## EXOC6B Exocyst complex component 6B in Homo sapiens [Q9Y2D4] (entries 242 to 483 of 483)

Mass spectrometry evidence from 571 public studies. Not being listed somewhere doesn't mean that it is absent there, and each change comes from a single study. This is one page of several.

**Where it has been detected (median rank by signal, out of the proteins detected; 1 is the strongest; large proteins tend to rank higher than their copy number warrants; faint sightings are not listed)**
- NCI-H1650 cells | rank 2300 of 3300 (1 study)
- subcutaneous adipose tissue | rank 2800 of 4800 (2 studies, 2600 to 3000)
- LNCaP AI cells | rank 3300 of 6700 (1 study)
- SK-MEL-147 cells | rank 3600 of 8000 (1 study)
- iPSC-derived midbrain dopaminergic neurons | rank 3300 of 6800 (2 studies, 2700 to 4000)
- occipital artery | rank 2600 of 4200 (1 study)
- LS1034 cells | rank 3600 of 7900 (1 study)
- HT-29 cells | rank 3500 of 7500 (3 studies, 3300 to 5000)
- N/TERT-1 keratinocytes | rank 3400 of 6900 (1 study)
- SH-SY5Y cells | rank 3600 of 8000 (10 studies, middle half 3400 to 4000)
- temporal artery | rank 2600 of 4200 (1 study)
- cardiac fibroblasts | rank 2600 of 3900 (1 study)
- HepG2 cells | rank 3700 of 8200 (9 studies, middle half 3000 to 4000)
- H9 embryonic stem cells | rank 2800 of 4600 (1 study)
- oral squamous cell carcinoma | rank 2800 of 4600 (1 study)
- neural stem cells | rank 3800 of 8400 (2 studies, 3400 to 4200)
- astrocytes (Homo sapiens with Human immunodeficiency virus 1 with Severe acute respiratory syndrome coronavirus 2) | rank 3100 of 5600 (1 study)
- glioma stem cells | rank 3800 of 8500 (2 studies, 3400 to 4200)
- A673 cells | rank 3200 of 5900 (2 studies, 3100 to 3300)
- A549-ACE2 cells | rank 3300 of 6300 (1 study)
- T47D cells | rank 3300 of 6200 (2 studies, 2200 to 4400)
- HEK293T cells | rank 3600 of 7300 (14 studies, middle half 3300 to 4400)
- interventricular septum | rank 3100 of 5400 (1 study)
- ovarian clear cell carcinoma cells | rank 3300 of 6100 (1 study)
- peripheral blood mononuclear cells | rank 3400 of 6300 (1 study)
- AC16 cells | rank 3400 of 6500 (2 studies, 3300 to 3500)
- A549 cells | rank 3600 of 7200 (19 studies, middle half 3000 to 4200)
- KM12C cells | rank 3500 of 6800 (1 study)
- pancreatic cancer cells | rank 3600 of 7000 (2 studies, 2600 to 4600)
- monocyte-derived macrophages | rank 3200 of 5700 (1 study)
- cultured breast cell line | rank 3600 of 6900 (1 study)
- MD55A3 cells | rank 3800 of 7700 (1 study)
- patient-derived tumoroids | rank 3500 of 6600 (1 study)
- MOLT-4 cells | rank 3200 of 5600 (2 studies, 3100 to 3400)
- VCaP cells | rank 3700 of 7100 (1 study)
- proximal tubular epithelial cells | rank 3500 of 6400 (1 study)
- anterior lens capsule | rank 3200 of 5500 (1 study)
- KM12 cells | rank 2900 of 4300 (1 study)
- MDA-MB-231 cells | rank 3500 of 6400 (13 studies, middle half 2400 to 3600)
- SU.86.86 cells | rank 3900 of 7900 (1 study)
- metastatic pancreatic ductal adenocarcinoma tumor | rank 3700 of 7000 (1 study)
- SNU-C5 cells (Homo sapiens with Escherichia coli) | rank 4200 of 9100 (1 study)
- urinary bladder | rank 3000 of 4600 (1 study)
- luminal progenitor cells | rank 3400 of 5800 (1 study)
- ovarian tumor | rank 4000 of 8100 (2 studies, 3800 to 4200)
- DLD-1 cells | rank 4200 of 8900 (3 studies, 3600 to 5100)
- Huh7 cells | rank 3900 of 7500 (8 studies, middle half 3600 to 4200)
- GP2d cells | rank 3700 of 6700 (1 study)
- intestinal organoid monolayers (Homo sapiens with microbial community) | rank 3600 of 6300 (1 study)
- carotid atherosclerotic plaque | rank 3000 of 4400 (1 study)
- MM.1S cells | rank 3700 of 6800 (2 studies, 3400 to 4000)
- fibroblasts (Homo sapiens with Human betaherpesvirus 5) | rank 3700 of 6900 (1 study)
- umbilical vein endothelial cells | rank 3500 of 5900 (3 studies, 1800 to 3900)
- HUVEC-CS cells | rank 3500 of 5900 (1 study)
- WM239A cells | rank 3800 of 7200 (1 study)
- KM12SM cells | rank 3700 of 6700 (1 study)
- A431 cells | rank 4100 of 8000 (2 studies, 3100 to 5100)
- HCT116 cells | rank 3700 of 6700 (12 studies, middle half 2900 to 4100)
- renal proximal tubular epithelial cells | rank 4000 of 7500 (1 study)
- HEK293 cells | rank 3900 of 7200 (17 studies, middle half 3500 to 4300)
- A375 cells | rank 4300 of 8600 (2 studies, 4200 to 4400)
- iPSC-derived midbrain progenitor cells | rank 3800 of 6700 (1 study)
- brain microvascular endothelial cells | rank 3700 of 6500 (2 studies, 3700 to 3800)
- LNCaP cells | rank 4100 of 7700 (2 studies, 3800 to 4400)
- DAOY cells | rank 3900 of 7000 (1 study)
- pleura | rank 3500 of 5500 (1 study)
- neural progenitor cells | rank 4000 of 7300 (3 studies, 3400 to 4500)
- Merkel cell carcinoma xenograft tumor (Homo sapiens with Mus musculus) | rank 4800 of 11000 (1 study)
- A549 cells (Homo sapiens with Human adenovirus C serotype 5) | rank 3500 of 5600 (1 study)
- NB1 cells | rank 4300 of 8300 (2 studies, 4100 to 4400)
- BT-474 cells | rank 3600 of 6100 (3 studies, 2300 to 3700)
- renal proximal tubular epithelial cells (Homo sapiens with BK polyomavirus) | rank 4100 of 7500 (1 study)
- Caco-2 cells (Homo sapiens with Severe acute respiratory syndrome coronavirus 2) | rank 3400 of 5200 (3 studies, 3100 to 4300)
- memory T cells | rank 3500 of 5500 (1 study)
- SNU-C5 cells | rank 4200 of 8000 (1 study)
- Huh7 cells (Homo sapiens with MERS coronavirus) | rank 3900 of 6900 (1 study)
- prostate cancer cells | rank 4600 of 9600 (1 study)
- AsPC-1 cells | rank 3900 of 6700 (1 study)
- MCF-7 cells | rank 4100 of 7300 (12 studies, middle half 3200 to 4400)
- A549-ACE2 cells (Homo sapiens with Severe acute respiratory syndrome coronavirus 2) | rank 3700 of 6000 (2 studies, 3400 to 3900)
- T cells | rank 3500 of 5300 (2 studies, 3300 to 3600)
- liver | rank 4100 of 7500 (2 studies)
- HMC3 cells | rank 4300 of 8100 (2 studies, 3500 to 5000)
- MIA PaCa-2 cells | rank 4000 of 6900 (4 studies, 2000 to 4800)
- pluripotent stem cells | rank 3600 of 5600 (1 study)
- U251 cells | rank 3900 of 6600 (2 studies, 3400 to 4400)
- prostate cancer organoids | rank 4100 of 7100 (1 study)
- LS180 cells | rank 5100 of 11000 (1 study)
- SW480 cells | rank 4400 of 7700 (4 studies, 3400 to 6000)
- brain organoids (Homo sapiens with Oropouche virus) | rank 3600 of 5200 (1 study)
- sperm | rank 4100 of 6800 (2 studies, 2600 to 5600)
- QBI-293 cells | rank 4200 of 7000 (1 study)
- Calu-3 cells (Homo sapiens with Severe acute respiratory syndrome coronavirus 2) | rank 4300 of 7400 (3 studies, 2400 to 4400)
- Flp-In T-REx 293 cells | rank 4600 of 8300 (1 study)
- CD34+ hematopoietic stem/progenitor cells | rank 4200 of 7000 (1 study)
- NCI-H2030 cells | rank 3800 of 5600 (2 studies, 3200 to 4400)
- VL-17A cells | rank 4000 of 6100 (1 study)
- HAP1 cells | rank 4400 of 7400 (4 studies, 3000 to 4800)
- transplanted colon organoids | rank 4100 of 6700 (1 study)
- DU145 cells | rank 3900 of 6000 (1 study)
- hESC-derived organoids | rank 4300 of 7200 (1 study)
- A549 cells (Homo sapiens with Influenza B virus) | rank 3700 of 5300 (1 study)
- HFFF2 cells (Homo sapiens with Human betaherpesvirus 5) | rank 4200 of 6800 (1 study)
- COR-L24 cells | rank 4800 of 8500 (1 study)
- enteroids | rank 4100 of 6300 (1 study)
- A549-hACE2 cells (Homo sapiens with Severe acute respiratory syndrome coronavirus 2) | rank 4200 of 6700 (1 study)
- colon organoids | rank 4500 of 7500 (1 study)
- OECM-1 cells | rank 4200 of 6700 (1 study)
- A549-hACE2 cells | rank 4300 of 6700 (1 study)
- cultured cancer cells | rank 4800 of 8300 (1 study)
- iPSC-derived microglia | rank 4300 of 6700 (2 studies, 3900 to 4700)
- colorectal tumor | rank 5300 of 10000 (1 study)
- H1299 cells | rank 4600 of 7500 (2 studies, 4200 to 4900)
- lung tumor | rank 4300 of 6600 (3 studies, 2400 to 4600)
- SW620 cells | rank 4400 of 6800 (1 study)
- Calu-3 cells | rank 4600 of 7400 (2 studies, 4400 to 4700)
- LPS141 cells | rank 4300 of 6600 (1 study)
- colon goblet cells | rank 4400 of 6800 (1 study)
- Hep3B2.1-7 cells | rank 4400 of 6600 (1 study)
- Ewing sarcoma cells | rank 4700 of 7300 (1 study)
- Flp-In 293 cells | rank 4800 of 7700 (1 study)
- MCF7 and T47D cells | rank 4700 of 7400 (1 study)
- 293T cells (Homo sapiens with Severe acute respiratory syndrome coronavirus 2) | rank 4800 of 7600 (1 study)
- AML cells | rank 4500 of 6600 (1 study)
- 293T cells | rank 4800 of 7600 (1 study)
- mammary xenograft tumor (Homo sapiens with Mus musculus) | rank 5000 of 8300 (1 study)
- PANC-1 cells | rank 4900 of 7800 (3 studies, 2300 to 5100)
- HEK293 Flp-In cells | rank 5100 of 8400 (1 study)
- gastric cancer cell lines | rank 4900 of 7500 (1 study)
- Huh7 cells (Homo sapiens with Severe acute respiratory syndrome coronavirus 2) | rank 4900 of 7600 (1 study)
- IMR-90 cells | rank 4900 of 7500 (1 study)
- OPM-2 cells | rank 5200 of 8100 (1 study)
- HT-1080 cells | rank 5300 of 8500 (2 studies, 4700 to 6000)
- OV81.2 cells | rank 4900 of 7200 (1 study)
- liver metastasis | rank 4800 of 7000 (1 study)
- MFM223 and MDA-MB-231 cells | rank 4800 of 6900 (1 study)
- K562 cells | rank 5200 of 7800 (2 studies, 5100 to 5200)
- RC-K8 cells | rank 5200 of 7800 (1 study)
- A2780 cells | rank 5000 of 7300 (1 study)
- HMy2.C1R cells | rank 5200 of 7700 (1 study)
- lymphoma cell lines | rank 5800 of 9100 (1 study)
- trophectoderm-like cells | rank 5700 of 8600 (1 study)
- SW1463 cells | rank 5700 of 8600 (1 study)
- NALM-6 cells | rank 5600 of 8100 (1 study)
- JJN-3 cells | rank 5700 of 8400 (1 study)
- T-REx-293 cells | rank 5900 of 8900 (1 study)

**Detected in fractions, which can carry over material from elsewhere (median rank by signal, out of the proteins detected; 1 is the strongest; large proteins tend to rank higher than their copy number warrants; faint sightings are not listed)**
- fibroblasts, organelles | rank 910 of 6700 (1 study)
- fibroblasts, organelles (Homo sapiens with Murine respirovirus) | rank 920 of 6700 (1 study)
- fetal cortex cerebroids, insoluble extracellular matrix fraction | rank 560 of 2500 (1 study)
- virions (Human betaherpesvirus 5 with Homo sapiens) | rank 770 of 2800 (1 study)
- HEK293 cells, polysome fractions 9-10 | rank 800 of 2900 (1 study)
- cerebral cortex, synaptoneurosomes | rank 1200 of 5400 (1 study)
- fibroblasts, nucleus (Homo sapiens with Murine respirovirus) | rank 1400 of 6600 (1 study)
- brain white matter, myelin | rank 1200 of 4600 (1 study)
- fibroblasts, nucleus | rank 1500 of 6600 (1 study)
- cerebral cortex, microvessels | rank 1800 of 6100 (1 study)
- angular gyrus, sarkosyl-insoluble fraction | rank 2200 of 7500 (1 study)
- engineered vascular tissue, soluble extract | rank 2300 of 8100 (1 study)

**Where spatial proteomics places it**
- cytosol, including cytoskeleton | HCC827 cells, NCI-H322 cells, U251 cells
- plasma membrane | MRC-5 cells, fibroblasts, HEK293 cells

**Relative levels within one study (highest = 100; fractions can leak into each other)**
- thyroid cancer cells 100, pleura cancer cell lines 90, central nervous system cancer cell lines 69, soft tissue cancer cell lines 57, down to haematopoietic and lymphoid cancer cell lines 29
- ABC-1 cells 100, PC-3 cells 54, RERF-LC-KJ cells 12
- induced pluripotent stem cells 100, RKO cells 78, HT-29 cells 34
- Jurkat cells 100, A3 cells 95, COG-LL-317 cells 94, CCRF-HSB-2 cells 89, down to COG-LL-394h cells 15
- KYSE-270 cells 100, SU.86.86 cells 50, COR-L24 cells 37, TT cells 12
- U2OS cells 100, RPE1 cells 78, HCT116 cells 55, HEK293T cells 52
- LPS141 cells 100, NCI-H2030 cells 82, MCF7 cells 82, Jurkat cells 75, down to K562 cells 13
- MIA PaCa-2 cells 100, PANC-1 cells 84, SW1990 cells 84, HPAC cells 80, down to Panc 10.05 cells 21
- fractions of neural stem cells: cytosol 100, whole 91, nucleus 42

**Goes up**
- human 1BR3-hTERT immortalized fibroblasts; 6 Gy irradiation (48 h) vs untreated, in PBRM1 knockout cells: 1.5x (n=2)
- human ASC/TERT1 adipose-derived mesenchymal stem cells carrying an empty vector; osteogenic induction for 14 days vs growth medium (day 0), mock control cells: 1.8x (n=3)
- 10-week cortical organoids differentiated from human induced pluripotent stem cells vs human induced pluripotent stem cells (UCLiOO017-A-1 line); cortical organoids (IDMA medium) vs undifferentiated iPSCs: 2.6x (n=3)
- 10-week cortical organoids differentiated from human induced pluripotent stem cells vs human induced pluripotent stem cells (UCLiOO017-A-1 line); cortical organoids (BrainPhys medium) vs undifferentiated iPSCs: 2.4x (n=3)
- cultured human cells; FBL knockdown vs scrambled control, 96 h: 1.3x (n=3)
- human Daoy medulloblastoma cells; LIN28B siRNA vs non-targeting control siRNA: 1.6x (n=3)
- human neural stem cells differentiated in culture for 14 days vs human neural stem cells in culture; 14 days of differentiation (PBS) vs undifferentiated: 1.7x (n=3)
- human HCC827 lung adenocarcinoma cells; gefitinib-resistant HCC827/GR vs parental HCC827: 2.3x (n=3)
- human HCCLM3 hepatocellular carcinoma cells; TGFB1 (10 ng/mL, 48 h) vs untreated: 1.5x (n=3)
- mitochondria isolated from human HEK293 cells; GTPBP8 knockout vs wild type: 4x (n=3)
- human HEK293T cells; MLN4924 vs DMSO in complete medium: 1.6x (n=4)
- immature hepatocytes (day 16 of differentiation) derived from human embryonic stem cells; HNF4A DNA-binding domain deletion vs wild type, at day 16: quantified only in Day 16 DBD mutant (n=4)
- human hiPSC-derived Ngn2-induced neurons vs human hiPSCs; Ngn2-induced neurons (18 days) vs hiPSCs: 1.7x (n=2)
- H9 human embryonic stem cells differentiating into induced neurons by NGN2 induction; day 12 vs day 0 of neuronal differentiation: 1.4x (n=2)
- human iPSC-derived NGN2-induced glial-free excitatory neurons (igNeurons) differentiated from iPSCs; day 40 neurons vs undifferentiated iPSCs: 2.1x (n=3)
- human iPSC-derived cells carrying doxycycline-inducible NGN2, cultured feeder-free; day 7 of neuronal induction vs undifferentiated iPSCs: 2.2x (n=3)
- human iPSC-derived cells carrying doxycycline-inducible NGN2, cultured feeder-free; day 14 of neuronal induction vs undifferentiated iPSCs: 2.4x (n=3)
- human iPSC-derived cardiomyocytes; day 60 vs day 5 of maturation, wild type: 2.3x (n=3)
- human iPSC-derived cardiomyocytes; day 60 vs day 5 of maturation, cTnC D65A mutant: 3.9x (n=3)
- human induced pluripotent stem cells differentiated into keratinocytes in culture; day 17 of differentiation vs day 0: 1.6x (n=5)
- human KOLF2.1J iPSCs differentiated into neurons in culture; day 7 of neuronal differentiation vs undifferentiated iPSCs: 1.6x (n=5)
- human KOLF2.1J iPSCs differentiated into neurons in culture; day 10 of neuronal differentiation vs undifferentiated iPSCs: 1.8x (n=5)
- human KOLF2.1J iPSCs differentiated into neurons in culture; day 14 of neuronal differentiation vs undifferentiated iPSCs: 1.8x (n=5)
- human KOLF2.1J iPSCs differentiated into neurons in culture; day 21 of neuronal differentiation vs undifferentiated iPSCs: 1.8x (n=5)
- human KOLF2.1J iPSCs differentiated into neurons in culture; day 28 of neuronal differentiation vs undifferentiated iPSCs: 1.7x (n=5)
- human NGN3-inducible iPSC-derived neurons (NGN3m line) differentiated in culture; day 5 vs day 0 of doxycycline-induced NGN3 differentiation: 1.8x (n=3)
- human Ff-I01 iPSCs differentiated into hepatocyte-like cells in 2D culture; day 4 of differentiation vs day 0 iPSCs: 1.4x (n=2)
- human Ff-I01 iPSCs differentiated into hepatocyte-like cells in 2D culture; day 9 of differentiation vs day 0 iPSCs: 1.3x (n=3)
- human Ff-I01 iPSCs differentiated into hepatocyte-like cells in 2D culture; day 21 of differentiation vs day 0 iPSCs: 1.4x (n=3)
- human jejunal enteroids derived from adult stem cells; apical-out suspension culture vs Matrigel culture, both in differentiation medium for 6 days: 4.9x (n=4)
- human K029A melanoma cells; pitavastatin (24 h) vs DMSO, in BRAF-inhibitor resistant cells: 1.5x (n=3)
- immortalized human KM155C25 skeletal muscle satellite cells; differentiation day 3 (72 h) vs proliferating myoblasts (day -1): 1.3x (n=3)
- immortalized human KM155C25 skeletal muscle satellite cells; differentiation day 4 (96 h) vs proliferating myoblasts (day -1): 1.4x (n=3)
- human LUHMES cells differentiated towards neurons in culture; day 15 of differentiation vs day 0, wild type: 2.8x (n=3)
- human MCF10A cells; TGF-β1 (10 days) vs untreated: 1.8x (n=2)
- human MCF7 breast cancer cells; STARD7 shRNA knockdown vs control shRNA: 2.1x (n=3)
- human MCF7 breast cancer cells; long-term estrogen-deprived (LTED) vs parental, both serum-starved and unstimulated: 1.5x (n=3)
- human MCF7 breast cancer cells; long-term estrogen-deprived (LTED) cells in their own estrogen-free medium vs parental cells in normal medium: 1.5x (n=3)
- human MCF7 breast cancer cells; long-term estrogen deprivation vs parental regular medium: 1.6x (n=3)
- human MDA-MB-231 breast cancer cells; palbociclib (7 days) vs DMSO, in serum-containing medium: 1.6x (n=2)
- human MDA-MB-231 breast cancer cells; palbociclib (7 days) vs DMSO, serum-free medium for the last 24 h: 1.5x (n=3)
- human PC3 prostate cancer cells vs human RWPE-1 benign prostate epithelial cells; PC3 prostate cancer cells vs benign RWPE-1 cells, both in MEM: 1.8x (n=3)
- human ReNcell neural stem cells differentiated into neurons; day 3 vs day 0 of neuronal induction, 2D culture: 2x (n=2)
- human ReNcell neural stem cells differentiated into neurons; day 8 vs day 0 of neuronal induction, 2D culture: 2.8x (n=2)
- human ReNcell neural stem cells differentiated into neurons; day 18 vs day 0 of neuronal induction, 2D culture: 2.9x (n=2)
- human ReNcell neural stem cells differentiated into neurons; day 3 vs day 0 of neuronal induction, 3D culture: 1.6x (n=2); this study has 2 more such comparisons
- human RPE1 cells arrested in G1 with palbociclib; palbociclib 6 days vs 2 days: 1.4x (n=3)
- human SH-SY5Y neuroblastoma cells; differentiated vs undifferentiated, wild type: 3.3x (n=3)
- human SH-SY5Y neuroblastoma cells; differentiation for 10 days vs undifferentiated, wild type: 1.5x (n=3)
- human naive pluripotent stem cells differentiated in 2D culture toward trophectoderm; 2% DMSO vs N2B27 medium without DMSO: 1.7x

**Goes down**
- human HFF-1 foreskin fibroblasts; HCMV infection (72 h) vs mock, in wild-type cells: 1.5x (n=4)
- human HMC3 microglial cells; Torin2 (24 h) vs DMSO: 1.6x (n=3)
- human induced pluripotent stem cells 201B7 vs human dermal fibroblasts HDF1388 in culture; iPSC 201B7 vs parental dermal fibroblasts: 2.2x (n=3)
- laser-microdissected inner epidermis (excluding stratum corneum) of human skin biopsies; lesional psoriasis skin vs healthy control skin: 1.5x (n=8)
- human K029A melanoma cells; chronic BRAF-inhibitor resistant vs parental, both DMSO-treated: 2.5x (n=3)
- human LNCaP prostate cancer cells vs human RWPE-1 benign prostate epithelial cells; LNCaP prostate cancer cells vs benign RWPE-1 cells, both in MEM: 2.9x (n=3)
- in vitro polarized macrophages derived from blood monocytes of healthy donors; M1 polarization (LPS + IFN-gamma) vs M2 polarization (IL-4 + IL-13): 5.9x (n=3)
- human WERI-RB1 retinoblastoma cells; etoposide-resistant WERI-ETOR vs parental WERI-RB1: 1.5x (n=5)

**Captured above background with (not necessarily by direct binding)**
- pull-downs with NeutrAvidin beads from lysates of human bone marrow stromal cells; sHA1 pull-down vs biotin alone: quantified only in sHA1 (n=5)
- pull-downs with NeutrAvidin beads from lysates of human bone marrow stromal cells; ppsHA pull-down vs biotin alone: quantified only in ppsHA (n=5)
- anti-FLAG pull-downs from human MDA-MB-231 cells; Flag-UBL3 pull-down vs Flag empty vector: quantified only in Flag-UBL3 (n=3)
- anti-FLAG pull-downs from human MDA-MB-231 cells; Flag-UBL3 pull-down vs Flag-UBL3 C113/114A mutant pull-down: quantified only in Flag-UBL3 (n=3)

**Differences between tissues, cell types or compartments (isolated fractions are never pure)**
- Homo sapiens A549 cells; late vs early endosomes, infected without amphotericin B: 1.8x lower (n=3)
- Homo sapiens CD4+ T cells; nucleus vs cytosol, resting cells: 2x lower (n=3)
- Homo sapiens; fibroblasts vs iPSCs: 1.7x higher (n=3)
- Homo sapiens; foreskin fibroblasts vs HS980 embryonic stem cells: 1.4x higher (n=3)
- Homo sapiens; HT-29 cells vs iPSCs: 2.9x lower (n=3)
- Homo sapiens; hiPS cells vs HEK293 cells, both carrying inducible KRAB-dCas9: 2.7x higher (n=3)
- extracellular vesicles from conditioned medium of human Jurkat cells; 100,000 g pellet vs 10,000 g pellet: 1.7x higher (n=3)
- human neural stem cells; nucleus vs whole cell input: 2.2x lower (n=4)
- human neural stem cells; nucleus vs cytosol: 2.4x lower (n=4)
- Homo sapiens trophectoderm stem cells; extracellular vesicles vs whole cell lysate: 2.3x higher (n=6)

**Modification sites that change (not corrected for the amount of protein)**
- K118 ubiquitylation (GlyGly on lysine) (Q9Y2D4): left atrial appendage tissue of patients undergoing cardiac valve surgery; atrial fibrillation vs sinus rhythm: 2.7x higher (n=3)